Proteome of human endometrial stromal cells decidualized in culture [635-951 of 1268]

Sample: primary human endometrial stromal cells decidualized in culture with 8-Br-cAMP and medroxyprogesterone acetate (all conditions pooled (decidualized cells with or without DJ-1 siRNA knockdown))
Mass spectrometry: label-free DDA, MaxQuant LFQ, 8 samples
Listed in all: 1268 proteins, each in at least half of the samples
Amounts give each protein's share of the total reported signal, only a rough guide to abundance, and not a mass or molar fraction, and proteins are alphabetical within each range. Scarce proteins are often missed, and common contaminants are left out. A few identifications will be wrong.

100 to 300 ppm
ABHD14B; ACSL3; AHSA1; AIFM1; AKR7A2; APRT; ATP1B3; ATP5MG; ATP5PF.
BAG2; CACYBP; CAPG; CASP1; CDV3; CNDP2; COL6A1; COLGALT1; COMT.
COPS4; CPNE1; CTNND1; CUL4B; DDAH1; DDT/DDTL; DDX17; DDX39B/DDX39A; DNAJB11.
DNM2; DYNC1I2; DYNC1LI2; EBP; ECH1; EGFR; EHD1; EIF3C/EIF3CL; EIF3E.
EIF3I; EIF3L; EIF3M; EIF4A2; ELAVL1; EPHX1; ERH; ERO1A; ESD.
ESYT1; ETFB; FAH; FAP; FHL2; FKBP2; FKBP4; FUS; GAA.
GALNT2; GBA1; GGH; GLOD4; GLRX3; GPX1; GPX8; GSR; GSTK1.
H6PD; HARS1; HM13; HMGA1; HNRNPAB; HNRNPDL; HNRNPR; HNRNPUL2; HSD17B10.
IARS1; IGF2BP2; ISG15; ITGB5; KHDRBS1; LARS1; LTA4H; MAPK1; MGST1.
MTHFD1; NACA; NAGK; NIBAN2; NNT; NSFL1C; NUDC; OTUB1; P3H3.
P3H4; PAFAH1B1; PAFAH1B2; PDIA5; PDLIM4; PFN2; PHPT1; PON2; PPME1.
PPP1CB; PRKCA; PSAP; PSMB5; PSMB7; PSMC1; PSMC3; PSMD14; PSMD6.
PSMD8; PYCR1; QARS1; RAI14; RBMX/RBMXL1; RECQL; RPL23; RPL27A; RPL29.
RPL30; RPL36; RPS10; RPS17; RUVBL2; S100A16; SERBP1; SET/SETSIP; SGSH.
SH3BGRL; SHMT2; SLC25A1; SRP14; SRSF7; SSBP1; ST13P5/ST13/ST13P4; STOM; SUB1.
SUCLG2; TAX1BP3; TMEM109; TXNL1; UBAP2L; USP5; VAMP3; VAPA; VARS1.
VASP; VPS26A; WARS1.

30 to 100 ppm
AARS1; ACOT9; ACTR1B; ADAMTS1; AP1M1; AP2A2; ARHGAP1; ARL3; ATOX1; ATP5ME; ATP6V1B2; ATP6V1G1/ATP6V1G2; BAG3; BANF1; BAX; BOLA2; BZW1; C1QBP; CAPN2; CAPZA2; CAST; CIRBP; CLPTM1; CNPY2; COX7A2; CPNE3; CTNNB1; CYB5B; DAB2; DBNL.
DCTN3; DDX19A/DDX19B; DHX9; DPP3; DYNLL2; EEA1; EIF3D; EIF3G; EIF3H; EMILIN1; ERMP1; ETF1; FARP1; FARSB; FIS1; FSTL1; FTH1; G3BP2; GALK1; GATD3; GLS; GMFB; GORASP2; GOT1; GPD2; GREM1; GRHPR; GSTM2; H1-0; H2BC21/H2BC3/H2BC17/….
HEBP1; HSD17B12; IARS2; IDI1; IGFBP7; ITGA2; KPNA4; KYAT3; LACTB; LAMB1; LAMC1; LAMTOR1; LETM1; MAP2K2; MARS1; MAT2A; MLEC; MMP2; MMUT; MOGS; MRPL12; MTAP; MTDH; MYL9; NAP1L4; NAPA; NCKAP1; NDUFA8; NIPSNAP1; NIPSNAP3A.
OLA1; PACSIN2; PAICS; PAWR; PCBP2; PDCD6; PDHB; PDXK; PFDN2; PFDN5; PFDN6; PFKL; PLAT; PNP; POFUT1; POFUT2; PPA2; PPIC; PPIF; PPP1R12A; PRCP; PRKAR2A; PRPS1/PRPS1L1; PRRC1; PSMC6; PSMD12; PSMD4; PSMD5; PTMA; PTMS.
RAB14; RAB18; RANBP1; RANGAP1; RBBP4/RBBP7; RBM3; RO60; RTRAF; RUVBL1; SAE1; SARS1; SCAMP3; SCFD1; SCRN1; SDCBP; SEC11A/SEC11B; SEC23IP; SEC24C; SEC61A1/SEC61A2; SEC61B; SERPINB1; SERPINE2; SFXN1; SLC25A11; SLC25A24; SMS; SNX1; SPART; SQOR; SQSTM1.
SRP72; SRP9; SRPRB; SRSF1; SRSF6/SRSF4; STAM; STOML2; STT3B; SUCLA2; SWAP70; TARS1; TICAM2/TMED7; TMOD3; TWF2; UBE2I; UBE2L3/UBE2L5; UQCRB; YARS1; YBX1; YKT6.